Title: VIT_15s0046g03570 Short-chain dehydrogenase/reductase, Vitis vinifera

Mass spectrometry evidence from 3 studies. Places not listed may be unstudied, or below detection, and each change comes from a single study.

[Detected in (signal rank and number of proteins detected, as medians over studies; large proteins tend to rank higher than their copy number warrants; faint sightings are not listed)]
  leaf  no. 130 of 2900 (1 study)
  leaf (Vitis vinifera with Grapevine red blotch virus)  no. 150 of 3000 (1 study)
  young leaf  no. 200 of 2400 (1 study)
  young leaf (Vitis vinifera with Grapevine red blotch virus)  no. 200 of 2400 (1 study)
  leaf petiole  no. 410 of 3900 (1 study)
  leaf petiole (Vitis vinifera with Grapevine red blotch virus)  no. 420 of 4000 (1 study)
  berry skin  no. 600 of 1000 (1 study)
  berry skin (Vitis vinifera with Vitis berlandieri with Vitis riparia)  no. 680 of 1000 (1 study)
  berry mesocarp  no. 920 of 1400 (1 study)

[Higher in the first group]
  berry mesocarp of Niagara Rosada grapevine | veraison vs pre-veraison | 2.2× (n=3)
  berry mesocarp of Niagara Rosada grapevine | post-veraison vs pre-veraison | 2.5× (n=3)